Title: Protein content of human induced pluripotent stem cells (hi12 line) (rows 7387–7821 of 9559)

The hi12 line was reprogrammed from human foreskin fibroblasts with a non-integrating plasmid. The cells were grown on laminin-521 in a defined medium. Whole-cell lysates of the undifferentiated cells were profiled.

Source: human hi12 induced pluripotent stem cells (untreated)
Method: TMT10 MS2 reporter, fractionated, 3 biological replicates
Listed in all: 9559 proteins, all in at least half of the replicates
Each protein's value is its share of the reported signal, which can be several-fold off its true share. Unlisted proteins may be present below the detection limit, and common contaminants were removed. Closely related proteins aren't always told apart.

symbol	name	share (ppm)	found in
ECHDC3	Enoyl-CoA hydratase domain-containing protein 3, mitochondrial	11	3/3
SFXN3	Sideroflexin-3	11	3/3
CD320	CD320 antigen	11	3/3
NPTX2	Neuronal pentraxin-2	11	3/3
SPATA2	Spermatogenesis-associated protein 2	11	3/3
CEP20	Centrosomal protein 20	10	3/3
PPP1R14A	Protein phosphatase 1 regulatory subunit 14A	10	3/3
GDF15	Growth/differentiation factor 15	10	3/3
PFKFB4	6-phosphofructo-2-kinase/fructose-2,6-bisphosphatase 4	10	3/3
MTHFSD	Methenyltetrahydrofolate synthase domain-containing protein	10	3/3
RASL11B	Ras-like protein family member 11B	10	3/3
FAM118A	Protein FAM118A	10	3/3
SECISBP2L	Selenocysteine insertion sequence-binding protein 2-like	10	3/3
TOX	Thymocyte selection-associated high mobility group box protein TOX	10	3/3
LYRM1	LYR motif-containing protein 1	10	3/3
TRAF3IP1	TRAF3-interacting protein 1	10	3/3
RHBDF1	Inactive rhomboid protein 1	10	3/3
PUS10	tRNA pseudouridine synthase Pus10	10	3/3
SHF	Src homology 2 domain containing F	10	3/3
MBOAT2	Membrane-bound glycerophospholipid O-acyltransferase 2	10	3/3
DPP7	Dipeptidyl peptidase 2	10	3/3
HSPB8	Heat shock protein beta-8	10	3/3
MYORG	Myogenesis-regulating glycosidase	10	3/3
DNALI1	Axonemal dynein light intermediate polypeptide 1	10	3/3
PIK3R3	Phosphatidylinositol 3-kinase regulatory subunit gamma	10	3/3
ITM2A	Integral membrane protein 2A	10	2/3
PRKCZ	Protein kinase C zeta type	10	3/3
TIMM29	Mitochondrial import inner membrane translocase subunit Tim29	10	3/3
CCPG1	Cell cycle progression protein 1	10	3/3
TRANK1	TPR and ankyrin repeat-containing protein 1	10	3/3
CRY1	Cryptochrome-1	10	3/3
HABP2	Factor VII-activating protease	10	3/3
TXNL4B	Thioredoxin-like protein 4B	10	3/3
NAA38	N-alpha-acetyltransferase 38, NatC auxiliary subunit	10	3/3
SH3PXD2A	SH3 and PX domain-containing protein 2A	10	3/3
EVL	Ena/VASP-like protein	10	3/3
DPY19L4	Probable C-mannosyltransferase DPY19L4	10	3/3
ABLIM3	Actin-binding LIM protein 3	10	3/3
TMPRSS2	Transmembrane protease serine 2	10	3/3
WWC1	Protein KIBRA	10	3/3
FILIP1	Filamin-A-interacting protein 1	10	3/3
NUDT2	Bis(5'-nucleosyl)-tetraphosphatase [asymmetrical]	10	3/3
C1orf174	UPF0688 protein C1orf174	10	3/3
GREM1	Gremlin-1	10	3/3
ENPEP	Glutamyl aminopeptidase	10	3/3
CEBPG	CCAAT/enhancer-binding protein gamma	10	3/3
R3HCC1	R3H and coiled-coil domain-containing protein 1	10	3/3
UST	Uronyl 2-sulfotransferase	10	3/3
FKRP	Ribitol 5-phosphate transferase FKRP	10	3/3
SNX11	Sorting nexin-11	10	3/3
SFT2D2	Vesicle transport protein SFT2B	10	3/3
CEP44	Centrosomal protein of 44 kDa	10	3/3
ACVR2A	Activin receptor type-2A	10	3/3
TENT2	Poly(A) RNA polymerase GLD2	10	3/3
TIAM2	Rho guanine nucleotide exchange factor TIAM2	10	3/3
MTARC2	Mitochondrial amidoxime reducing component 2	10	3/3
SEL1L3	Protein sel-1 homolog 3	10	3/3
ADCY6	Adenylate cyclase type 6	10	3/3
A0A0A0MRY4	Spermatogenesis-associated protein 13	10	3/3
USP6NL	USP6 N-terminal-like protein	10	3/3
CEP162	Centrosomal protein of 162 kDa	10	3/3
WWOX	WW domain-containing oxidoreductase	10	3/3
IFT57	Intraflagellar transport protein 57 homolog	10	3/3
AIFM2	Ferroptosis suppressor protein 1	10	3/3
SRSF12	Serine/arginine-rich splicing factor 12	10	3/3
NEFH	Neurofilament heavy polypeptide	10	3/3
LIFR	Leukemia inhibitory factor receptor	10	3/3
S100A4	Protein S100-A4	10	3/3
DHDDS	Dehydrodolichyl diphosphate synthase complex subunit DHDDS	10	3/3
ALG10B/ALG10	Dol-P-Glc:Glc(2)Man(9)GlcNAc(2)-PP-Dol alpha-1,2-glucosyltransferase	10	3/3
PARPBP	PCNA-interacting partner	10	3/3
GPATCH2L	G patch domain-containing protein 2-like	10	3/3
FOXO3	Forkhead box protein O3	10	3/3
CILP2	Cartilage intermediate layer protein 2	10	3/3
DNAJC6	Auxilin	10	3/3
AK6	Adenylate kinase isoenzyme 6	10	3/3
CDC42EP1	Cdc42 effector protein 1	10	3/3
GEMIN8	Gem-associated protein 8	10	3/3
GRB14	Growth factor receptor-bound protein 14	10	3/3
NCOA6	Nuclear receptor coactivator 6	10	3/3
SFR1	Swi5-dependent recombination DNA repair protein 1 homolog	10	3/3
TDRD7	Tudor domain-containing protein 7	10	3/3
ELP5	Elongator complex protein 5	10	3/3
UCK1	Uridine-cytidine kinase 1	10	3/3
PDLIM3	PDZ and LIM domain protein 3	10	3/3
ABHD18	Protein ABHD18	10	3/3
RND3	Rho-related GTP-binding protein RhoE	10	3/3
ACYP2	Acylphosphatase-2	10	3/3
FCHSD2	F-BAR and double SH3 domains protein 2	10	3/3
PDZD4	PDZ domain-containing protein 4	9.9	3/3
LAMA2	Laminin subunit alpha-2	9.9	3/3
VASH2	Tubulinyl-Tyr carboxypeptidase 2	9.9	3/3
MED12L	Mediator of RNA polymerase II transcription subunit 12-like protein	9.9	3/3
SIRT2	NAD-dependent protein deacetylase sirtuin-2	9.9	3/3
ZSCAN31	Zinc finger and SCAN domain-containing protein 31	9.9	3/3
TTLL5	Tubulin polyglutamylase TTLL5	9.9	3/3
ZNF865	Zinc finger protein 865	9.9	3/3
PRKAR1B	cAMP-dependent protein kinase type I-beta regulatory subunit	9.9	3/3
GDF3	Growth/differentiation factor 3	9.9	3/3
LMBR1	Limb region 1 protein homolog	9.9	3/3
ZBTB12	Zinc finger and BTB domain-containing protein 12	9.9	3/3
LAMTOR4	Ragulator complex protein LAMTOR4	9.9	3/3
DCAF10	DDB1- and CUL4-associated factor 10	9.9	3/3
CPEB2/CPEB3	Cytoplasmic polyadenylation element-binding protein 2	9.9	3/3
SLC1A4	Neutral amino acid transporter A	9.9	3/3
HTRA1	Serine protease HTRA1	9.9	3/3
FBXO44	F-box protein 44	9.9	3/3
PITPNM1	Membrane-associated phosphatidylinositol transfer protein 1	9.9	3/3
ELAC1	Zinc phosphodiesterase ELAC protein 1	9.9	3/3
MZT2B	Mitotic-spindle organizing protein 2B	9.9	3/3
PEX7	Peroxisomal targeting signal 2 receptor	9.8	3/3
PRDM15	PR domain zinc finger protein 15	9.8	3/3
C1orf21	Uncharacterized protein C1orf21	9.8	3/3
STX16	Syntaxin-16	9.8	3/3
KPNA5	Importin subunit alpha-6	9.8	3/3
CLN8	Protein CLN8	9.8	3/3
ZNF552	Zinc finger protein 552	9.8	3/3
SNX14	Sorting nexin-14	9.8	3/3
MAPDA	N6-Methyl-AMP deaminase	9.8	3/3
SMPD2	Sphingomyelin phosphodiesterase 2	9.7	3/3
ZNHIT1	Zinc finger HIT domain-containing protein 1	9.7	3/3
GALNT4	Polypeptide N-acetylgalactosaminyltransferase 4	9.7	3/3
ANKHD1-EIF4EBP3	ANKHD1-EIF4EBP3 readthrough	9.7	2/3
CYRIA	CYFIP-related Rac1 interactor A	9.7	3/3
ALG12	Dol-P-Man:Man(7)GlcNAc(2)-PP-Dol alpha-1,6-mannosyltransferase	9.7	3/3
LRRCC1	Leucine-rich repeat and coiled-coil domain-containing protein 1	9.7	3/3
FBXL15	F-box/LRR-repeat protein 15	9.7	3/3
DCAF6	DDB1- and CUL4-associated factor 6	9.7	3/3
KLKB1	Plasma kallikrein	9.7	3/3
FAAH	Fatty-acid amide hydrolase 1	9.7	3/3
SSH1	Protein phosphatase Slingshot homolog 1	9.7	3/3
CDKN2A	Cyclin-dependent kinase inhibitor 2A	9.7	3/3
IRX2	Iroquois-class homeodomain protein IRX-2	9.7	3/3
NFATC2IP	NFATC2-interacting protein	9.7	3/3
ATPAF2	ATP synthase mitochondrial F1 complex assembly factor 2	9.7	3/3
ZNF277	Zinc finger protein 277	9.7	3/3
FBRS	Probable fibrosin-1	9.7	3/3
ZNF561	Zinc finger protein 561	9.7	3/3
EEF2KMT/FAM86B1/FAM86B2	Protein-lysine N-methyltransferase EEF2KMT	9.7	3/3
CA11	Carbonic anhydrase-related protein 11	9.7	2/3
CD58	Lymphocyte function-associated antigen 3	9.6	3/3
PROCR	Endothelial protein C receptor	9.6	3/3
RNF115	E3 ubiquitin-protein ligase RNF115	9.6	3/3
SNRK	SNF-related serine/threonine-protein kinase	9.6	3/3
UBXN8	UBX domain-containing protein 8	9.6	3/3
CEP89	Centrosomal protein of 89 kDa	9.6	3/3
NDUFAF6	NADH dehydrogenase (ubiquinone) complex I, assembly factor 6	9.6	3/3
EIF2AK1	Eukaryotic translation initiation factor 2-alpha kinase 1	9.6	3/3
ELOVL6	Very long chain fatty acid elongase 6	9.6	3/3
KALRN	Kalirin	9.6	3/3
SLC17A5	Sialin	9.6	3/3
VAMP5	Vesicle-associated membrane protein 5	9.6	3/3
GLS2	Glutaminase liver isoform, mitochondrial	9.6	3/3
DMTF1	Cyclin-D-binding Myb-like transcription factor 1	9.6	3/3
TMEM102	Transmembrane protein 102	9.5	3/3
ANAPC11	Anaphase-promoting complex subunit 11	9.5	3/3
KAZN	Kazrin	9.5	3/3
KXD1	KxDL motif-containing protein 1	9.5	3/3
ZNF516	Zinc finger protein 516	9.5	3/3
RILPL1	RILP-like protein 1	9.5	3/3
PPP1R13B	Apoptosis-stimulating of p53 protein 1	9.5	3/3
SH3GL2	Endophilin-A1	9.4	3/3
MAP3K5	Mitogen-activated protein kinase kinase kinase 5	9.4	3/3
RAB11FIP2	Rab11 family-interacting protein 2	9.4	3/3
RPS6KA6	Ribosomal protein S6 kinase alpha-6	9.4	3/3
TEDC2	Tubulin epsilon and delta complex protein 2	9.4	3/3
STX1B	Syntaxin-1B	9.4	3/3
RCE1	CAAX prenyl protease 2	9.4	3/3
MTERF1	Transcription termination factor 1, mitochondrial	9.4	3/3
KLC3	Kinesin light chain 3	9.4	3/3
AKR1C1/AKR1C2	Aldo-keto reductase family 1 member C1	9.4	3/3
ENTPD6	nucleoside diphosphate phosphatase	9.4	3/3
CYSTM1	Cysteine-rich and transmembrane domain-containing protein 1	9.4	3/3
GRK3	G protein-coupled receptor kinase 3	9.4	3/3
ALKBH6	Probable RNA/DNA demethylase ALKBH6	9.4	3/3
SLC43A1	Large neutral amino acids transporter small subunit 3	9.4	3/3
PAQR8	Membrane progestin receptor beta	9.4	3/3
CENPX	Centromere protein X	9.3	3/3
SLC35E1	Solute carrier family 35 member E1	9.3	3/3
TMEM50A	Transmembrane protein 50A	9.3	3/3
ACP5	Tartrate-resistant acid phosphatase type 5	9.3	3/3
GNB5	Guanine nucleotide-binding protein subunit beta-5	9.3	3/3
GRID2	Glutamate receptor ionotropic, delta-2	9.3	3/3
MFSD4B	Sodium-dependent glucose transporter 1	9.3	3/3
SNURF	SNRPN upstream reading frame protein	9.3	3/3
DDX11	ATP-dependent DNA helicase DDX11	9.3	3/3
SMYD2	N-lysine methyltransferase SMYD2	9.3	3/3
USP53	Ubiquitin carboxyl-terminal hydrolase 53	9.3	3/3
NANP	N-acylneuraminate-9-phosphatase	9.3	2/3
PPCDC	Phosphopantothenoylcysteine decarboxylase	9.3	3/3
ZNF69	Zinc finger protein 69	9.3	3/3
MCF2	Proto-oncogene DBL	9.3	3/3
ZNRF1	E3 ubiquitin-protein ligase ZNRF1	9.3	3/3
SMIM26	Small integral membrane protein 26	9.2	3/3
DDX60	Probable ATP-dependent RNA helicase DDX60	9.2	3/3
ZNF728	Zinc finger protein 728	9.2	3/3
FOXN3	Forkhead box protein N3	9.2	3/3
CCHCR1	Coiled-coil alpha-helical rod protein 1	9.2	3/3
DGCR6L/DGCR6	Protein DGCR6L	9.2	3/3
GABARAPL1	Gamma-aminobutyric acid receptor-associated protein-like 1	9.2	3/3
SARM1	NAD(+) hydrolase SARM1	9.2	3/3
CPNE8	Copine-8	9.2	3/3
TSC22D4	TSC22 domain family protein 4	9.2	3/3
ZNF398	Zinc finger protein 398	9.2	3/3
UBE3B	Ubiquitin-protein ligase E3B	9.2	3/3
PTGES	Prostaglandin E synthase	9.2	3/3
CRIP1	Cysteine-rich protein 1	9.2	3/3
NHS	Actin remodeling regulator NHS	9.2	2/3
ZNF302	Zinc finger protein 302	9.2	3/3
GRAMD1B	Protein Aster-B	9.2	3/3
BCLAF3	BCLAF1 and THRAP3 family member 3	9.2	3/3
DERL2/DERL3	Derlin-2	9.2	3/3
TEAD2	Transcriptional enhancer factor TEF-4	9.2	2/3
TBCCD1	TBCC domain-containing protein 1	9.2	3/3
CHMP4A	Charged multivesicular body protein 4a	9.2	3/3
DONSON	Protein downstream neighbor of Son	9.1	3/3
ORM2	Alpha-1-acid glycoprotein 2	9.1	3/3
FGFBP3	Fibroblast growth factor-binding protein 3	9.1	3/3
CENPVL3/CENPVL2/CENPVL1	Centromere protein V-like protein 3	9.1	3/3
MPO	Myeloperoxidase	9.1	3/3
SLC9A7	Sodium/hydrogen exchanger 7	9.1	3/3
AGAP3	Arf-GAP with GTPase, ANK repeat and PH domain-containing protein 3	9.1	3/3
ZNF268	Zinc finger protein 268	9.1	3/3
LEPROTL1	Leptin receptor overlapping transcript-like 1	9.1	3/3
GAS7	Growth arrest-specific protein 7	9.1	3/3
ZNF92	Zinc finger protein 92	9.1	3/3
EBP	3-beta-hydroxysteroid-Delta(8),Delta(7)-isomerase	9.1	3/3
CCDC167	Coiled-coil domain-containing protein 167	9.1	3/3
HYPK	Huntingtin-interacting protein K	9.1	3/3
FIZ1	Flt3-interacting zinc finger protein 1	9.1	3/3
MAX	Protein max	9.1	3/3
TNFAIP2	Tumor necrosis factor alpha-induced protein 2	9.1	3/3
SFMBT1	Scm-like with four MBT domains protein 1	9.1	3/3
MAP3K1	Mitogen-activated protein kinase kinase kinase 1	9	3/3
FHIP1B	FHF complex subunit HOOK-interacting protein 1B	9	3/3
TMPRSS11E	Transmembrane protease serine 11E	9	3/3
KCTD6	BTB/POZ domain-containing protein KCTD6	9	3/3
NMNAT1	Nicotinamide/nicotinic acid mononucleotide adenylyltransferase 1	9	3/3
RWDD2A	RWD domain-containing protein 2A	9	3/3
ZNF317	Zinc finger protein 317	9	3/3
SERAC1	Protein SERAC1	9	3/3
SPPL2B	Signal peptide peptidase-like 2B	9	3/3
SLC27A1	Long-chain fatty acid transport protein 1	9	3/3
NCOA7	Nuclear receptor coactivator 7	9	3/3
FAT3	Protocadherin Fat 3	9	3/3
TVP23B/TVP23C	Golgi apparatus membrane protein TVP23 homolog B	9	3/3
ASTN2	Astrotactin-2	9	3/3
ULBP3/ULBP1	UL16-binding protein 3	9	3/3
LRRC45	Leucine-rich repeat-containing protein 45	8.9	3/3
NUDT8	Mitochondrial coenzyme A diphosphatase NUDT8	8.9	3/3
TXNDC16	Thioredoxin domain-containing protein 16	8.9	3/3
LAMTOR3	Ragulator complex protein LAMTOR3	8.9	3/3
USP27X	Ubiquitin carboxyl-terminal hydrolase 27	8.9	3/3
YIPF6	Protein YIPF6	8.9	3/3
OGFOD3	2-oxoglutarate and iron-dependent oxygenase domain-containing protein 3	8.9	3/3
NKIRAS1	NF-kappa-B inhibitor-interacting Ras-like protein 1	8.9	3/3
ERCC1	DNA excision repair protein ERCC-1	8.9	3/3
SCNM1	Sodium channel modifier 1	8.9	3/3
DEF8	Differentially expressed in FDCP 8 homolog	8.9	3/3
TRIM41	E3 ubiquitin-protein ligase TRIM41	8.9	3/3
LINGO1	Leucine-rich repeat and immunoglobulin-like domain-containing nogo receptor-interacting protein 1	8.9	3/3
H7C0C1	ATP synthase peripheral stalk subunit OSCP, mitochondrial	8.9	3/3
MRPS18C	Small ribosomal subunit protein bS18m	8.9	3/3
TRIM44	Tripartite motif-containing protein 44	8.9	3/3
ATP13A2	Polyamine-transporting ATPase 13A2	8.9	3/3
GNG7	Guanine nucleotide-binding protein G(I)/G(S)/G(O) subunit gamma-7	8.9	3/3
SYNE1	Nesprin-1	8.9	3/3
LMBRD1	Lysosomal cobalamin transport escort protein LMBD1	8.9	3/3
ATP2B2	Plasma membrane calcium-transporting ATPase 2	8.8	3/3
TMCO6	Transmembrane and coiled-coil domain-containing protein 6	8.8	3/3
CLDND1	Claudin domain-containing protein 1	8.8	3/3
COLEC12	Collectin-12	8.8	3/3
TBC1D20	TBC1 domain family member 20	8.8	3/3
TTC31	Tetratricopeptide repeat protein 31	8.8	3/3
SEC11C	Signal peptidase complex catalytic subunit SEC11C	8.8	3/3
ORAI1	Calcium release-activated calcium channel protein 1	8.8	3/3
POMGNT1	Protein O-linked-mannose beta-1,2-N-acetylglucosaminyltransferase 1	8.8	3/3
ADA2	Adenosine deaminase 2	8.8	3/3
TMEM168	Transmembrane protein 168	8.8	3/3
HRAS	GTPase HRas	8.8	3/3
PKNOX1	Homeobox protein PKNOX1	8.8	3/3
TMEM9B	Transmembrane protein 9B	8.8	3/3
CDAN1	Codanin-1	8.8	3/3
CRADD	Death domain-containing protein CRADD	8.8	3/3
TENT5B	Terminal nucleotidyltransferase 5B	8.8	3/3
ZNF654	Zinc finger protein 654	8.8	3/3
SGSH	N-sulphoglucosamine sulphohydrolase	8.8	3/3
CRIPT	Cysteine-rich PDZ-binding protein	8.8	3/3
IFI30	Gamma-interferon-inducible lysosomal thiol reductase	8.7	3/3
CLIC6	Chloride intracellular channel protein 6	8.7	3/3
RNF181	E3 ubiquitin-protein ligase RNF181	8.7	3/3
SLC2A8	Solute carrier family 2, facilitated glucose transporter member 8	8.7	3/3
ZBED4	Zinc finger BED domain-containing protein 4	8.7	3/3
TEC	Tyrosine-protein kinase Tec	8.7	3/3
TRAPPC14	Trafficking protein particle complex subunit 14	8.7	3/3
WIPF3	WAS/WASL-interacting protein family member 3	8.7	3/3
CAB39L	Calcium-binding protein 39-like	8.7	3/3
TMEM127	Transmembrane protein 127	8.7	3/3
FHIP2B	FHF complex subunit HOOK-interacting protein 2B	8.7	3/3
SEMA3F	Semaphorin-3F	8.7	3/3
HIGD1A	HIG1 domain family member 1A, mitochondrial	8.7	3/3
Mgu	Uroporphyrinogen-III synthase	8.7	3/3
KLHL20	Kelch-like protein 20	8.7	3/3
APEX2	DNA-(apurinic or apyrimidinic site) endonuclease 2	8.6	3/3
STOX2	Storkhead-box protein 2	8.6	3/3
EVI5	Ecotropic viral integration site 5 protein homolog	8.6	3/3
EVI5L	EVI5-like protein	8.6	3/3
NFASC	Neurofascin	8.6	3/3
ABCB4	Phosphatidylcholine translocator ABCB4	8.6	3/3
EFHD1	EF-hand domain-containing protein D1	8.6	3/3
PBX1	Pre-B-cell leukemia transcription factor 1	8.6	3/3
CAPRIN2	Caprin-2	8.6	3/3
PDE7A	High affinity 3',5'-cyclic-AMP phosphodiesterase 7A	8.6	3/3
UBE2W	Ubiquitin-conjugating enzyme E2 W	8.6	3/3
LMBRD2	G-protein coupled receptor-associated protein LMBRD2	8.5	3/3
SEPSECS	O-phosphoseryl-tRNA(Sec) selenium transferase	8.5	3/3
CDS1	Phosphatidate cytidylyltransferase 1	8.5	2/3
SEMA6B	Semaphorin-6B	8.5	3/3
PRNP	Major prion protein	8.5	3/3
SLC35E3	Solute carrier family 35 member E3	8.5	3/3
FOXP1	Forkhead box protein P1	8.5	3/3
CACFD1	Calcium channel flower homolog	8.5	3/3
RARG	Retinoic acid receptor gamma	8.5	3/3
SLC25A17	Peroxisomal membrane protein PMP34	8.5	3/3
DCAF17	DDB1- and CUL4-associated factor 17	8.5	3/3
SPAG1	Sperm-associated antigen 1	8.5	3/3
PPP1R3D	Protein phosphatase 1 regulatory subunit 3D	8.5	3/3
DTD2	D-aminoacyl-tRNA deacylase 2	8.5	2/3
CERK	Ceramide kinase	8.5	3/3
TNFRSF21	Tumor necrosis factor receptor superfamily member 21	8.5	3/3
ICAM3	Intercellular adhesion molecule 3	8.4	3/3
MTRF1L	Peptide chain release factor 1-like, mitochondrial	8.4	3/3
S100A9	Protein S100-A9	8.4	3/3
CTDSPL	CTD small phosphatase-like protein	8.4	3/3
TANGO2	Transport and Golgi organization protein 2 homolog	8.4	2/3
RNF170	E3 ubiquitin-protein ligase RNF170	8.4	3/3
FBLL1	RNA 2'-O-methyltransferase FBLL1	8.4	3/3
MAOB	Amine oxidase [flavin-containing] B	8.4	3/3
MYL3	Myosin light chain 3	8.4	3/3
TMEM135	Transmembrane protein 135	8.4	3/3
AKAP7	A-kinase anchor protein 7 isoform gamma	8.4	3/3
SLC31A1	High affinity copper uptake protein 1	8.4	3/3
ARG1	Arginase-1	8.4	3/3
DEPDC1	DEP domain-containing protein 1A	8.4	3/3
PDE1C	Dual specificity calcium/calmodulin-dependent 3',5'-cyclic nucleotide phosphodiesterase 1C	8.4	3/3
ITFG1	T-cell immunomodulatory protein	8.4	3/3
ABHD13	Protein ABHD13	8.3	3/3
CTSH	Pro-cathepsin H	8.3	3/3
C4orf54	Uncharacterized protein C4orf54	8.3	3/3
KDM1B	Lysine-specific histone demethylase 2	8.3	3/3
RASSF4	Ras association domain-containing protein 4	8.3	3/3
SESN1	Sestrin-1	8.3	3/3
METTL6	tRNA N(3)-cytidine methyltransferase METTL6	8.3	3/3
MOB4	MOB-like protein phocein	8.3	3/3
RGS10	Regulator of G-protein signaling 10	8.3	3/3
AMN1	Protein AMN1 homolog	8.3	3/3
PCDHB5/PCDHB13	Protocadherin beta-5	8.3	3/3
TM7SF3	Transmembrane 7 superfamily member 3	8.3	3/3
SNRNP35	U11/U12 small nuclear ribonucleoprotein 35 kDa protein	8.3	3/3
MICALL2	MICAL-like protein 2	8.3	3/3
FEZ1	Fasciculation and elongation protein zeta-1	8.3	3/3
RASAL1	RasGAP-activating-like protein 1	8.3	3/3
NLGN4X	Neuroligin-4, X-linked	8.3	3/3
TTPAL	Alpha-tocopherol transfer protein-like	8.3	3/3
PACC1	Proton-activated chloride channel	8.3	3/3
RPGRIP1L	Protein fantom	8.3	3/3
DEPDC7	DEP domain-containing protein 7	8.2	3/3
CMC1	COX assembly mitochondrial protein homolog	8.2	3/3
ZNF320	Zinc finger protein 320	8.2	3/3
RMDN2	Regulator of microtubule dynamics protein 2	8.2	3/3
NAGPA	N-acetylglucosamine-1-phosphodiester alpha-N-acetylglucosaminidase	8.2	3/3
USB1	U6 snRNA phosphodiesterase 1	8.2	3/3
DRAXIN	Draxin	8.2	3/3
SYDE1	Rho GTPase-activating protein SYDE1	8.2	3/3
LIN54	Protein lin-54 homolog	8.2	2/3
MAP3K21	Mitogen-activated protein kinase kinase kinase 21	8.2	3/3
NPEPL1	Probable aminopeptidase NPEPL1	8.2	3/3
SMIM12	Small integral membrane protein 12	8.1	3/3
FBXW4	F-box/WD repeat-containing protein 4	8.1	2/3
FZD5	Frizzled-5	8.1	3/3
SLC41A3	Solute carrier family 41 member 3	8.1	3/3
MCUB	Calcium uniporter regulatory subunit MCUb, mitochondrial	8.1	3/3
USP46	Ubiquitin carboxyl-terminal hydrolase 46	8.1	3/3
ASB1	Ankyrin repeat and SOCS box protein 1	8.1	3/3
MAPKBP1	Mitogen-activated protein kinase-binding protein 1	8.1	3/3
PADI2	Protein-arginine deiminase type-2	8.1	3/3
CYB561	Transmembrane ascorbate-dependent reductase CYB561	8.1	3/3
B4GALT3	Beta-1,4-galactosyltransferase 3	8.1	3/3
SPHK2	Sphingosine kinase 2	8.1	3/3
OSBPL5	Oxysterol-binding protein-related protein 5	8.1	3/3
PLD1	Phospholipase D1	8.1	3/3
CEBPB	CCAAT/enhancer-binding protein beta	8.1	3/3
TNS1	Tensin-1	8.1	3/3
ZNF521	Zinc finger protein 521	8.1	3/3
TOM1L2	TOM1-like protein 2	8	3/3
MALSU1	Mitochondrial assembly of ribosomal large subunit protein 1	8	3/3
ZDHHC18	Palmitoyltransferase ZDHHC18	8	3/3
PLEK2	Pleckstrin-2	8	3/3
TIMP3	Metalloproteinase inhibitor 3	8	3/3
TMEM59	Transmembrane protein 59	8	3/3
NLGN2	Neuroligin-2	8	3/3
PLEKHB2	Pleckstrin homology domain-containing family B member 2	8	3/3
ATP8A1	Phospholipid-transporting ATPase IA	8	3/3
SLC35A1	CMP-sialic acid transporter	8	3/3
OVOL2	Transcription factor Ovo-like 2	8	3/3
ZNF708	Zinc finger protein 708	8	3/3
F2RL1	Proteinase-activated receptor 2	8	3/3
CDKL5	Cyclin-dependent kinase-like 5	8	3/3
RAC3	Ras-related C3 botulinum toxin substrate 3	8	3/3
TFPT	TCF3 fusion partner	8	3/3
TMEM179B	Transmembrane protein 179B	8	3/3
LYZ	Lysozyme C	8	3/3
IP6K2	Inositol hexakisphosphate kinase 2	8	3/3
IFT20	Intraflagellar transport protein 20 homolog	8	3/3
NOL4L	Nucleolar protein 4-like	8	3/3
EIF5A2	Eukaryotic translation initiation factor 5A-2	8	3/3
MYCN	N-myc proto-oncogene protein	7.9	3/3
TMSB15B/TMSB15A	Thymosin beta-15B	7.9	3/3
PEX10	Peroxisome biogenesis factor 10	7.9	3/3
CEND1	Cell cycle exit and neuronal differentiation protein 1	7.9	3/3
KDM4C	Lysine-specific demethylase 4C	7.9	3/3
ACTR3B	Actin-related protein 3B	7.9	3/3
C19orf25	UPF0449 protein C19orf25	7.9	3/3
CLK4	Dual specificity protein kinase CLK4	7.9	3/3
MXRA8	Matrix remodeling-associated protein 8	7.9	3/3
ASTE1	Single-strand DNA endonuclease ASTE1	7.9	3/3
AADAT	Kynurenine/alpha-aminoadipate aminotransferase, mitochondrial	7.9	3/3
CRISPLD1	Cysteine-rich secretory protein LCCL domain-containing 1	7.9	3/3
SLC19A3	Thiamine transporter 2	7.9	3/3
CEP104	Centrosomal protein of 104 kDa	7.9	3/3
ZNF737	Zinc finger protein 737	7.9	3/3
CLDN12	Claudin-12	7.9	3/3
PNMA3	Paraneoplastic antigen Ma3	7.9	3/3
RNF146	E3 ubiquitin-protein ligase RNF146	7.8	3/3
ANKRD13A	Ankyrin repeat domain-containing protein 13A	7.8	3/3